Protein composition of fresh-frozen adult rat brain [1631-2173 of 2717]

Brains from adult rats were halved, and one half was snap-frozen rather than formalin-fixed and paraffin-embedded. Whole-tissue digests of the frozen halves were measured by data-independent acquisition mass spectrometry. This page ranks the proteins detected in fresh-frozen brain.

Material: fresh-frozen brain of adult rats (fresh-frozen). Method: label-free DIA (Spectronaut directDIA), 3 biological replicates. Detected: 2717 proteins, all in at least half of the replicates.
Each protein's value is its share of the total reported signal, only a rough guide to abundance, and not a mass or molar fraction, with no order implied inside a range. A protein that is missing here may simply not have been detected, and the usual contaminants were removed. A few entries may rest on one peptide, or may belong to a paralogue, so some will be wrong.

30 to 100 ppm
• Abcd3 – ATP-binding cassette sub-family D member 3
• Abhd10 – Palmitoyl-protein thioesterase ABHD10, mitochondrial
• Abhd12 – Lysophosphatidylserine lipase ABHD12
• Abhd16a – Phosphatidylserine lipase ABHD16A
• Abhd6 – Monoacylglycerol lipase ABHD6
• Abi1 – Abl interactor 1
• Ablim2 – Actin-binding LIM protein 2
• Abr – Active breakpoint cluster region-related protein
• Abracl
• Acaca – Acetyl-CoA carboxylase 1
• Acad8 – Isobutyryl-CoA dehydrogenase, mitochondrial
• Acads – Short-chain specific acyl-CoA dehydrogenase, mitochondrial
• Ace – Angiotensin-converting enzyme
• Acot2 – Acyl-coenzyme A thioesterase 2, mitochondrial
• Acsl3 – Fatty acid CoA ligase Acsl3
• Actn2 – Actinin alpha 2
• Adissp – Adipose-secreted signaling protein
• Adrm1 – Proteasomal ubiquitin receptor ADRM1
• Adsl – Adenylosuccinate lyase
• Agap2 – Arf-GAP with GTPase, ANK repeat and PH domain-containing protein 2
• Agfg1 – Arf-GAP domain and FG repeat-containing protein 1
• Aip – AH receptor-interacting protein
• Ak5 – Adenylate kinase 5
• Akap12 – A-kinase anchor protein 12
• Akap2
• Alad – Delta-aminolevulinic acid dehydratase
• Amt – Aminomethyltransferase
• Anks1b – Ankyrin repeat and sterile alpha motif domain containing 1B
• Ap1s2 – AP complex subunit sigma
• Apoa4 – Apolipoprotein A-IV
• Appl1 – Adaptor protein, phosphotyrosine interacting with PH domain and leucine zipper 1
• Arfgap1 – ADP-ribosylation factor GTPase-activating protein 1
• Arhgap1 – Rho GTPase activating protein 1
• Arhgef2 – Rho guanine nucleotide exchange factor 2
• Arhgef6 – Rho guanine nucleotide exchange factor 6
• Arhgef7 – Rho guanine nucleotide exchange factor 7
• Arl6ip1 – ADP-ribosylation factor like GTPase 6 interacting protein 1
• Armt1 – Damage-control phosphatase ARMT1
• Arrb1 – Beta-arrestin-1
• Arsb – Arylsulfatase B
• Asah1 – Acid ceramidase
• Asns – Asparagine synthetase [glutamine-hydrolyzing]
• Atg3 – Ubiquitin-like-conjugating enzyme ATG3
• Atp6v0c – V-type proton ATPase 16 kDa proteolipid subunit c
• Bag2 – BAG family molecular chaperone regulator 2
• Bag6 – Large proline-rich protein BAG6
• Bcam – Basal cell adhesion molecule
• Bckdhb – 2-oxoisovalerate dehydrogenase subunit beta, mitochondrial
• Bphl – Biphenyl hydrolase like
• Btbd17 – BTB domain containing 17
• Btbd8 – BTB/POZ domain-containing protein 8
• Btf3l4 – Transcription factor BTF3
• Bub3 – BUB3 mitotic checkpoint protein
• Bzw1 – eIF5-mimic protein 2
• C2cd2l – C2CD2-like
• Cacna2d2 – Voltage-dependent calcium channel subunit alpha-2/delta-2
• Cacna2d3 – Voltage-dependent calcium channel subunit alpha-2/delta-3
• Cadps2 – Calcium dependent secretion activator 2
• Cavin1 – Caveolae-associated protein 1
• Cbln1 – Cerebellin-1
• Cbx3 – Chromobox 3
• Cbx5 – Cbx5 protein
• Ccar2 – Cell cycle and apoptosis regulator 2
• Ccdc136 – Coiled-coil domain containing 136
• Ccny – Cyclin Y
• Cd200 – OX-2 membrane glycoprotein
• Cd48 – CD48 antigen
• Cdc42ep4 – CDC42 effector protein 4
• Cdh13 – Cadherin-13
• Cdh2 – Cadherin-2
• Cdk16 – Cyclin-dependent kinase 16
• Cdk18 – Cyclin-dependent kinase 18
• Cdk5 – Cyclin-dependent kinase 5
• Cds2 – Phosphatidate cytidylyltransferase 2
• Chid1 – Chitinase domain-containing protein 1
• Chl1 – Neural cell adhesion molecule L1-like protein
• Chmp3 – Charged multivesicular body protein 3
• Chp1 – Calcineurin B homologous protein 1
• Ciapin1 – Anamorsin
• Cirbp – Cold-inducible RNA-binding protein
• Clasp2 – CLIP-associating protein 2
• Clint1 – Clathrin interactor 1
• Clvs1 – Clavesin-1
• Clybl – Citramalyl-CoA lyase, mitochondrial
• Cmas – N-acylneuraminate cytidylyltransferase
• Cmbl – Carboxymethylenebutenolidase homolog
• Cmc1 – C-x(9)-C motif containing 1
• Cmtm5 – CKLF-like MARVEL transmembrane domain containing 5
• Cnpy2 – Canopy FGF signaling regulator 2
• Cntfr – Ciliary neurotrophic factor receptor subunit alpha
• Cntnap2 – Contactin associated protein 2
• Coasy – Bifunctional coenzyme A synthase
• Col6a3 – Collagen type VI alpha 3 chain
• Comtd1 – Catechol-O-methyltransferase domain containing 1
• Copb2 – Coatomer subunit beta'
• Cops7a – COP9 signalosome subunit 7A
• Cpm
• Cpox – Oxygen-dependent coproporphyrinogen-III oxidase, mitochondrial
• Cpq – Carboxypeptidase Q
• Cpsf6 – Cleavage and polyadenylation specificity factor subunit 6
• Cracdl – CRACD like
• Crip2 – Cysteine-rich protein 2
• Cryl1 – Lambda-crystallin homolog
• Cryz – Quinone oxidoreductase
• Csad – Cysteine sulfinic acid decarboxylase
• Csnk1a1 – non-specific serine/threonine protein kinase
• Csnk2a2 – Casein kinase II subunit alpha
• Ctsb – Cathepsin B
• Cttnbp2 – Cortactin-binding protein 2
• Cul1 – Cullin 1
• Cul2 – Cullin 2
• Cul4a
• Cyb5b – Cytochrome b5 type B
• Cyp51a1 – Lanosterol 14-alpha demethylase
• Cyria
• Dao – D-amino-acid oxidase
• Dclk2 – Serine/threonine-protein kinase DCLK2
• Dcps – m7GpppX diphosphatase
• Dctn4 – Dynactin subunit 4
• Ddc – Aromatic-L-amino-acid decarboxylase
• Ddt – D-dopachrome decarboxylase
• Ddx4 – RNA helicase
• Dek – Protein DEK
• Dgki – Diacylglycerol kinase iota
• Dgkq – Diacylglycerol kinase theta
• Dhx15 – RNA helicase
• Dip2b – Disco-interacting protein 2 homolog B
• Diras2 – DIRAS family GTPase 2
• Dlg1 – Disks large homolog 1
• Dlg2 – Discs large MAGUK scaffold protein 2
• Dnaja3 – DnaJ homolog subfamily A member 3, mitochondrial
• Dnajb11 – DnaJ homolog subfamily B member 11
• Dnajb4 – DnaJ heat shock protein family (Hsp40) member B4
• Dnajb6 – DnaJ homolog subfamily B member 6
• Dpp7 – Dipeptidyl peptidase 2
• Dst – Dystonin
• Echdc1 – Ethylmalonyl-CoA decarboxylase
• Eci1 – Enoyl-CoA delta isomerase 1, mitochondrial
• Eci3 – Enoyl-CoA delta isomerase 2
• Edf1 – Endothelial differentiation-related factor 1
• Eef1e1
• Eif2s3 – Eukaryotic translation initiation factor 2 subunit 3, X-linked
• Eif3a – Eukaryotic translation initiation factor 3 subunit A
• Eif3e – Eukaryotic translation initiation factor 3 subunit E
• Eif3g – Eukaryotic translation initiation factor 3 subunit G
• Eif3i – Eukaryotic translation initiation factor 3 subunit I
• Eif3l – Eukaryotic translation initiation factor 3 subunit L
• Eif3m – Eukaryotic translation initiation factor 3 subunit M
• Eif4g2 – Eukaryotic translation initiation factor 4 gamma 2
• Eif4g3 – Eukaryotic translation initiation factor 4 gamma, 3
• Eif5b – Eukaryotic translation initiation factor 5B
• Eif6 – Eukaryotic translation initiation factor 6
• Elob-ps4 – Elongin B, pseduogene 4
• Elp1 – Elongator complex protein 1
• Emb – Embigin
• Emc8 – ER membrane protein complex subunit 8
• Eml1 – Echinoderm microtubule-associated protein-like 1
• Enpp5 – Ectonucleotide pyrophosphatase/phosphodiesterase family member 5
• Eny2 – Transcription and mRNA export factor ENY2
• Epb41 – Protein 4.1
• Ephx1 – Epoxide hydrolase 1
• Ephx2 – Bifunctional epoxide hydrolase 2
• Epn2 – Epsin 2
• Eps15 – Epidermal growth factor receptor pathway substrate 15
• Eps15l1 – Epidermal growth factor receptor pathway substrate 15-like 1
• Erc2 – ERC protein 2
• Eri3 – ERI1 exoribonuclease family member 3
• Ermp1 – Endoplasmic reticulum metallopeptidase 1
• Ero1a – ERO1-like protein alpha
• Erp44
• Ethe1
• Ewsr1 – RNA-binding protein EWS
• Faf2 – Fas associated factor family member 2
• Fam185a – Family with sequence similarity 185, member A
• Fam98b – Family with sequence similarity 98, member B
• Fbl – rRNA 2'-O-methyltransferase fibrillarin
• Fbxl16 – F-box/LRR-repeat protein 16
• Fbxo6 – F-box only protein 6
• Fbxo7 – F-box only protein 7
• Fermt2 – FERM domain containing kindlin 2
• Fetub – Fetuin-B
• Fgb – Fibrinogen beta chain
• Fhl1 – Four and a half LIM domains protein 1
• Fkbp8 – Peptidyl-prolyl cis-trans isomerase FKBP8
• Flna
• Flot1 – Flotillin-1
• Fn3krp – protein-ribulosamine 3-kinase
• Fth1
• Fxn – Frataxin, mitochondrial
• Fxr1 – RNA-binding protein FXR1
• G3bp1 – Ras GTPase-activating protein-binding protein 1
• Gaa – Lysosomal alpha-glucosidase
• Gabbr2 – Gamma-aminobutyric acid type B receptor subunit 2
• Gad1 – Glutamate decarboxylase 1
• Galk1 – Galactokinase
• Galm – Galactose mutarotase
• Gamt – Guanidinoacetate N-methyltransferase
• Gapvd1 – GTPase activating protein and VPS9 domains 1
• Gas7 – Growth arrest-specific protein 7
• Gclc – Glutamate--cysteine ligase catalytic subunit
• Gde1 – Glycerophosphodiester phosphodiesterase 1
• Gdpd1 – Lysophospholipase D GDPD1
• Gfm1 – Elongation factor G, mitochondrial
• Ghitm – Growth hormone-inducible transmembrane protein
• Git1 – ARF GTPase-activating protein GIT1
• Gk – Glycerol kinase
• Gla – Alpha-galactosidase
• Glg1 – Golgi apparatus protein 1
• Gls2 – Glutaminase liver isoform, mitochondrial
• Gm2a – Ganglioside GM2 activator
• Gmppb
• Gmpr – GMP reductase
• Gnb4 – Guanine nucleotide-binding protein subunit beta-4
• Gng4 – Guanine nucleotide-binding protein subunit gamma
• Gpr37l1 – G-protein coupled receptor 37-like 1
• Gprin1 – G protein-regulated inducer of neurite outgrowth 1
• Gpt – Alanine aminotransferase 1
• Grhpr – Glyoxylate reductase/hydroxypyruvate reductase
• Gria1 – Glutamate receptor 1
• Gria4 – Glutamate receptor 4
• Grin1 – Glutamate receptor ionotropic, NMDA 1
• Grk2 – G protein-coupled receptor kinase
• Grm2 – Metabotropic glutamate receptor 2
• Grm3 – Metabotropic glutamate receptor 3
• Grsf1 – G-rich sequence factor 1
• Gss – Glutathione synthetase
• Gstk1 – Glutathione S-transferase kappa 1
• H4f3 – H1.3 linker histone, cluster member
• Hdac6 – Protein deacetylase HDAC6
• Hdlbp
• Hebp1 – Heme-binding protein 1
• Hexb – Beta-hexosaminidase subunit beta
• Hgs – Hepatocyte growth factor-regulated tyrosine kinase substrate
• Hibch – 3-hydroxyisobutyryl-CoA hydrolase, mitochondrial
• Hint3 – Adenosine 5'-monophosphoramidase HINT3
• Hip1r – Huntingtin interacting protein 1 related
• Hmga1 – High mobility group protein HMG-I/HMG-Y
• Hnrnph3 – Heterogeneous nuclear ribonucleoprotein H3
• Hnrnpll – Heterogeneous nuclear ribonucleoprotein L-like
• Hnrnpul1 – Heterogeneous nuclear ribonucleoprotein U-like 1
• Homer1 – Homer protein homolog 1
• Hp – Haptoglobin
• Hsdl2 – Hydroxysteroid dehydrogenase-like protein 2
• Hspa2 – Heat shock-related 70 kDa protein 2
• Huwe1 – E3 ubiquitin-protein ligase HUWE1
• Hycc2 – Hyccin PI4KA lipid kinase complex subunit 2
• Idi1 – Isopentenyl-diphosphate Delta-isomerase 1
• Ilf3 – Interleukin enhancer-binding factor 3
• Ilk – Scaffold protein ILK
• Impdh2 – Inosine-5'-monophosphate dehydrogenase 2
• Inpp4a – Inositol polyphosphate-4-phosphatase type I A
• Ipo4 – Importin 4
• Isca2 – Iron-sulfur cluster assembly 2
• Iscu – Iron-sulfur cluster assembly enzyme ISCU
• Isoc2a – Isochorismatase domain containing 2A
• Isyna1 – Inositol-3-phosphate synthase 1
• Itgav – Integrin alpha-V
• Itgb1 – Integrin beta
• Kcnj10 – ATP-sensitive inward rectifier potassium channel 10
• Kif1a – Kinesin-like protein KIF1A
• Kif21a – Kinesin family member 21A
• Klc1 – Kinesin light chain 1
• Krt18 – Keratin, type I cytoskeletal 18
• Ktn1 – Kinectin 1
• Kyat1 – Kynurenine--oxoglutarate transaminase 1
• Kyat3 – Kynurenine--oxoglutarate transaminase 3
• Lamb2 – Laminin subunit beta-2
• Lamc1 – Laminin subunit gamma-1
• Lamp1 – Lysosome-associated membrane glycoprotein 1
• Lamtor1 – Ragulator complex protein LAMTOR1
• Lars1 – Leucine--tRNA ligase, cytoplasmic
• Limch1 – LIM and calponin homology domains 1
• Llgl1 – Lethal(2) giant larvae protein homolog 1
• Lman1 – Protein ERGIC-53
• Lrp1 – Prolow-density lipoprotein receptor-related protein 1
• Lsm2 – LSM2 homolog, U6 small nuclear RNA and mRNA degradation associated
• Lsm4 – LSM4 homolog, U6 small nuclear RNA and mRNA degradation associated
• Lsm6 – U6 snRNA-associated Sm-like protein LSm6
• Lsm8
• Lyrm4 – LYR motif containing 4
• Lztfl1 – Leucine zipper transcription factor-like protein 1
• Macf1 – Microtubule-actin cross-linking factor 1
• Macrod1 – ADP-ribose glycohydrolase MACROD1
• Man2c1 – Alpha-mannosidase 2C1
• Manf – Mesencephalic astrocyte-derived neurotrophic factor
• Map1s – Microtubule-associated protein 1S
• Mapk8ip3 – C-Jun-amino-terminal kinase-interacting protein 3
• Mars1 – Methionine--tRNA ligase, cytoplasmic
• Mat2a – S-adenosylmethionine synthase
• Mat2b – Methionine adenosyltransferase 2 subunit beta
• Mcat – Malonyl-CoA-acyl carrier protein transacylase
• Mccc1 – Methylcrotonoyl-CoA carboxylase subunit alpha, mitochondrial
• Mccc2 – Methylcrotonoyl-CoA carboxylase beta chain, mitochondrial
• Me2 – Malic enzyme
• Mecp2 – Methyl-CpG-binding protein 2
• Mesd – LRP chaperone MESD
• Mgll – Monoglyceride lipase
• Mgst3 – Microsomal glutathione S-transferase 3
• Mix23 – Protein MIX23
• Mlf2 – Myeloid leukemia factor 2
• Mmut – Methylmalonyl-CoA mutase, mitochondrial
• Mob4 – MOB-like protein phocein
• Mpi – Mannose-6-phosphate isomerase
• Mpp2 – MAGUK p55 subfamily member 2
• Mpp3 – MAGUK p55 subfamily member 3
• Mras – Ras-related protein M-Ras
• Mrpl12 – Large ribosomal subunit protein bL12m
• Mt-co1 – Cytochrome c oxidase subunit 1
• Mvd – Diphosphomevalonate decarboxylase
• Mvk – Mevalonate kinase
• Myl12b – Myosin regulatory light chain 12B
• Myo18a – Unconventional myosin-XVIIIa
• Myo6 – Unconventional myosin-VI
• Naa15 – N(alpha)-acetyltransferase 15, NatA auxiliary subunit
• Nadk2 – NAD kinase 2, mitochondrial
• Naxd – ATP-dependent (S)-NAD(P)H-hydrate dehydratase
• Nbea – Neurobeachin
• Nebl
• Nek7 – Serine/threonine-protein kinase Nek7
• Nenf – Neudesin
• Nfu1 – NFU1 iron-sulfur cluster scaffold homolog, mitochondrial
• Nherf2 – Na(+)/H(+) exchange regulatory cofactor NHE-RF2
• Nlgn2 – Neuroligin-2
• Nln – Neurolysin, mitochondrial
• Nmt1 – Glycylpeptide N-tetradecanoyltransferase 1
• Nmt2 – Glycylpeptide N-tetradecanoyltransferase
• Nomo1 – Nodal modulator 1
• Nos1 – Nitric oxide synthase 1
• Nploc4 – Nuclear protein localization protein 4 homolog
• Nptx1 – Neuronal pentraxin-1
• Nrbp1 – Nuclear receptor binding protein 1
• Nrxn1 – Neurexin-1
• Nsdhl – Sterol-4-alpha-carboxylate 3-dehydrogenase, decarboxylating
• Nt5dc3 – 5'-nucleotidase domain containing 3
• Nudcd3 – NudC domain containing 3
• Nudt11 – Diphosphoinositol polyphosphate phosphohydrolase 3-alpha
• Nudt2 – Bis(5'-nucleosyl)-tetraphosphatase [asymmetrical]
• Nudt21 – Cleavage and polyadenylation specificity factor subunit 5
• Numbl – Numb-like protein
• Ogdhl – 2-oxoglutarate dehydrogenase-like, mitochondrial
• Olfm1 – Noelin
• Oscp1 – Protein OSCP1
• Pacsin2 – Protein kinase C and casein kinase substrate in neurons 2 protein
• Pafah1b3 – Platelet-activating factor acetylhydrolase IB subunit alpha1
• Paip1 – Polyadenylate-binding protein-interacting protein 1
• Pak2 – Serine/threonine-protein kinase PAK 2
• Pcbp3 – Poly(rC) binding protein 3
• Pccb – Propionyl-CoA carboxylase beta chain, mitochondrial
• Pcdh1 – Protocadherin 1
• Pck2 – phosphoenolpyruvate carboxykinase (GTP)
• Pdcd5 – Programmed cell death protein 5
• Pde1a – Phosphodiesterase
• Pde1b – Dual specificity calcium/calmodulin-dependent 3',5'-cyclic nucleotide phosphodiesterase 1B
• Pde2a – cGMP-dependent 3',5'-cyclic phosphodiesterase
• Pde6d – Retinal rod rhodopsin-sensitive cGMP 3',5'-cyclic phosphodiesterase subunit delta
• Pdk3
• Pdlim5 – PDZ and LIM domain protein 5
• Pecr – Peroxisomal trans-2-enoyl-CoA reductase
• Pex19 – Peroxisomal biogenesis factor 19
• Pex5l – PEX5-related protein
• Pfdn5 – Prefoldin subunit 5
• Pgm2 – Phosphoglucomutase 2
• Pir – Pirin
• Pitpnb – Phosphatidylinositol transfer protein beta isoform
• Pitpnm1 – Membrane-associated phosphatidylinositol transfer protein 1
• Plcb4 – 1-phosphatidylinositol 4,5-bisphosphate phosphodiesterase beta-4
• Plcl1 – Inactive phospholipase C-like protein 1
• Pls1 – Plastin 1
• Pmm2 – Phosphomannomutase
• Pmpca – Mitochondrial-processing peptidase subunit alpha
• Pon2 – Serum paraoxonase/arylesterase 2
• Ppa2
• Ppfia3 – PTPRF interacting protein alpha 3
• Ppil1 – Peptidyl-prolyl cis-trans isomerase
• Ppm1b – Protein phosphatase 1B
• Ppm1e – Protein phosphatase 1E
• Ppm1h – Protein phosphatase 1H
• Ppp1r11 – E3 ubiquitin-protein ligase PPP1R11
• Ppp1r12a – Protein phosphatase 1 regulatory subunit 12A
• Ppp1r1a – Protein phosphatase 1 regulatory subunit 1A
• Ppp1r1b – Protein phosphatase 1 regulatory subunit 1B
• Ppp2r5e – Serine/threonine-protein phosphatase 2A 56 kDa regulatory subunit
• Prdx4 – Peroxiredoxin-4
• Prep – Prolyl endopeptidase
• Prkar1b – cAMP-dependent protein kinase type I-beta regulatory subunit
• Prkcb – Protein kinase C
• Prkra – Interferon-inducible double-stranded RNA-dependent protein kinase activator A
• Prmt5 – Protein arginine N-methyltransferase 5
• Prodh – Proline dehydrogenase
• Prpf8 – Pre-mRNA-processing-splicing factor 8
• Prtfdc1 – Phosphoribosyl transferase domain containing 1
• Prune1 – Exopolyphosphatase PRUNE1
• Psmd7 – Proteasome 26S subunit, non-ATPase 7
• Psme2 – Proteasome activator complex subunit 2
• Ptbp1 – Polypyrimidine tract-binding protein 1
• Ptpmt1 – Phosphatidylglycerophosphatase and protein-tyrosine phosphatase 1
• Ptprd – protein-tyrosine-phosphatase
• Ptprn2 – Receptor-type tyrosine-protein phosphatase N2
• Puf60 – Poly(U)-binding-splicing factor PUF60
• Pycr2 – Pyrroline-5-carboxylate reductase 2
• Q5U2Q3 – Ester hydrolase C11orf54 homolog
• Qars1 – Glutamine--tRNA ligase
• Rab11fip5 – Rab11 family-interacting protein 5
• Rab31 – Ras-related protein Rab-31
• Rab3gap2 – RAB3 GTPase activating non-catalytic protein subunit 2
• Rab8b – Ras-related protein Rab-8B
• Rab9b – small monomeric GTPase
• Rabggta – Geranylgeranyl transferase type-2 subunit alpha
• Ralb – Ras-related protein Ral-B
• Rangap1 – Ran GTPase-activating protein 1
• Rap2b – Ras-related protein Rap-2b
• Rbm3 – RNA binding motif protein 3
• Rcc2 – Protein RCC2
• Rdh11 – NADP-retinol dehydrogenase
• Rdh14 – Retinol dehydrogenase 14
• Reep2 – Receptor expression-enhancing protein
• Rer1 – Protein RER1
• Rexo2 – Oligoribonuclease, mitochondrial
• Rgs7bp – Regulator of G-protein signaling 7-binding protein
• Rpl18a – Large ribosomal subunit protein eL20
• Rpl22l1
• Rps29 – Small ribosomal subunit protein uS14
• Rrbp1 – Ribosome-binding protein 1
• Rtca – RNA 3'-terminal phosphate cyclase
• Ruvbl1 – RuvB-like 1
• Ruvbl2 – RuvB-like helicase
• Rwdd1 – RWD domain-containing protein 1
• Ryr2 – Ryanodine receptor 2
• S100a4 – Protein S100-A4
• Sbds – Ribosome maturation protein SBDS
• Scai – Suppressor of cancer cell invasion
• Scarb2 – Lysosome membrane protein 2
• Scn2a – Sodium channel protein type 2 subunit alpha
• Scrn3 – Secernin 3
• Scyl2 – SCY1-like protein 2
• Sec13 – Protein SEC13 homolog
• Sec23a – Protein transport protein SEC23
• Sec62 – Translocation protein SEC62
• Serpinh1
• Setd7 – Histone-lysine N-methyltransferase SETD7
• Sf3a3 – Splicing factor 3a, subunit 3
• Sf3b1 – Splicing factor 3B subunit 1
• Sf3b2 – Splicing factor 3b, subunit 2
• Sf3b3 – Splicing factor 3B subunit 3
• Sfxn1 – Sideroflexin-1
• Sgip1 – SH3-containing GRB2-like protein 3-interacting protein 1
• Sh3gl1 – Endophilin-A2
• Shank1 – SH3 and multiple ankyrin repeat domains protein 1
• Skic8 – Superkiller complex protein 8
• Slc16a1 – Monocarboxylate transporter 1
• Slc25a20 – Mitochondrial carnitine/acylcarnitine carrier protein
• Slc27a4 – Arachidonate--CoA ligase
• Slc30a1 – Proton-coupled zinc antiporter SLC30A1
• Slc32a1 – Vesicular inhibitory amino acid transporter
• Slc6a17 – Sodium-dependent neutral amino acid transporter SLC6A17
• Slc7a5 – Large neutral amino acids transporter small subunit 1
• Smu1 – WD40 repeat-containing protein SMU1
• Snph – Syntaphilin
• Snrnp200 – U5 small nuclear ribonucleoprotein 200 kDa helicase
• Snrnp70 – U1 small nuclear ribonucleoprotein 70 kDa
• Snrpa – U1 small nuclear ribonucleoprotein A
• Snrpa1 – Small nuclear ribonucleoprotein polypeptide A'
• Snrpb2 – Small nuclear ribonucleoprotein polypeptide B2
• Sntb1 – Beta-1-syntrophin
• Snu13 – NHP2-like protein 1
• Snx5 – Sorting nexin-5
• Spcs2 – Signal peptidase complex subunit 2
• Sqor – Sulfide:quinone oxidoreductase, mitochondrial
• Src – Proto-oncogene tyrosine-protein kinase Src
• Srgap2 – SLIT-ROBO Rho GTPase-activating protein 2
• Srsf10 – Serine and arginine rich splicing factor 10
• Srsf5 – Serine/arginine-rich splicing factor 5
• Ssbp1 – Single-stranded DNA-binding protein, mitochondrial
• Ssr1 – Translocon-associated protein subunit alpha
• Ssr4 – Translocon-associated protein subunit delta
• Stam – Signal transducing adaptor molecule
• Stim1 – Stromal interaction molecule 1
• Strn – Striatin
• Stt3a – Dolichyl-diphosphooligosaccharide--protein glycosyltransferase subunit STT3A
• Stub1 – E3 ubiquitin-protein ligase CHIP
• Suclg2 – Succinate--CoA ligase [GDP-forming] subunit beta, mitochondrial
• Sugt1 – Protein SGT1 homolog
• Suox – Sulfite oxidase, mitochondrial
• Sv2c – Synaptic vesicle glycoprotein 2C
• Syn3 – Synapsin-3
• Synj2bp – Synaptojanin-2-binding protein
• Tagln – Transgelin
• Tbc1d24 – TBC1 domain family member 24
• Tceal6 – Transcription elongation factor A like 3
• Tcerg1 – Transcription elongation regulator 1
• Tcp11l1 – T-complex 11 like 1
• Timm44 – Mitochondrial import inner membrane translocase subunit TIM44
• Timm50 – Mitochondrial import inner membrane translocase subunit TIM50
• Timm8b – Mitochondrial import inner membrane translocase subunit Tim8 B
• Tiprl – TIP41-like protein
• Tjp1 – Tight junction protein ZO-1
• Tln1 – Talin 1
• Tm9sf2 – Transmembrane 9 superfamily member 2
• Tm9sf4 – Transmembrane 9 superfamily member 4
• Tmed10 – Transmembrane emp24 domain-containing protein 10
• Tmem163 – Transmembrane protein 163
• Tmem35a – Novel acetylcholine receptor chaperone
• Tmt1a – Thiol methyltransferase 1A
• Tnik – non-specific serine/threonine protein kinase
• Tnpo1 – Transportin-1
• Tnpo3 – Transportin 3
• Top2b – DNA topoisomerase 2
• Tpm4 – Tropomyosin alpha-4 chain
• Tra2b – Transformer-2 protein homolog beta
• Trnt1 – CCA tRNA nucleotidyltransferase 1, mitochondrial
• Tsc22d1 – TSC22 domain family protein 1
• Tsg101 – Tumor susceptibility gene 101 protein
• Ttc1 – Tetratricopeptide repeat protein 1
• Ttgn1 – Trans-Golgi network integral membrane protein TGN38
• Tuba3a – Tubulin alpha-3 chain
• Tubal3 – Tubulin alpha chain
• Tubg1 – Tubulin gamma-1 chain
• U2af1 – U2 small nuclear RNA auxiliary factor 1
• Uba2 – SUMO-activating enzyme subunit 2
• Uba3 – NEDD8-activating enzyme E1 catalytic subunit
• Uba5 – Ubiquitin-like modifier-activating enzyme 5
• Ubap2l – Ubiquitin associated protein 2-like
• Ube2o – (E3-independent) E2 ubiquitin-conjugating enzyme
• Ubqln2 – Ubiquilin 2
• Uchl3 – Ubiquitin carboxyl-terminal hydrolase isozyme L3
• Ufm1 – Ubiquitin-fold modifier 1
• Umps
• Upf1 – Regulator of nonsense transcripts 1
• Urod – Uroporphyrinogen decarboxylase
• Usp9x – ubiquitinyl hydrolase 1
• Vps26a – Vacuolar protein sorting-associated protein 26A
• Vps35l – VPS35 endosomal protein-sorting factor-like
• Vps51 – Vacuolar protein sorting-associated protein 51 homolog
• Vps52 – Vacuolar protein sorting-associated protein 52 homolog
• Vwa8 – von Willebrand factor A domain-containing protein 8
• Wasl – Actin nucleation-promoting factor WASL
• Wdr47 – WD repeat domain 47
• Wdr77 – Methylosome protein WDR77
• Wdr82 – WD repeat domain 82
• Wfs1 – Wolframin ER transmembrane glycoprotein
• Zmpste24 – CAAX prenyl protease
• Znrd2 – Zinc ribbon domain containing 2
• Zwint – Outer kinetochore KNL1 complex subunit ZWINT